Title: Oryza sativa Os04g0480100 Os04g0480100 protein

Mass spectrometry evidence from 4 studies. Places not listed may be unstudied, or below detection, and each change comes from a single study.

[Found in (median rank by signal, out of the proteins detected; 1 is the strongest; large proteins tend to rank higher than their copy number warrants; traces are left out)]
  leaf | no. 2400 of 7500 (3 studies, 450 to 4800)
  seed | no. 2700 of 6000 (1 study)
  shoot (Oryza sativa with Rhizoctonia solani) | no. 2900 of 4300 (1 study)
  shoot | no. 3000 of 4300 (1 study)

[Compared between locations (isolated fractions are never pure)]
  seed vs leaf [Oryza sativa]: 2.1x higher (n=3)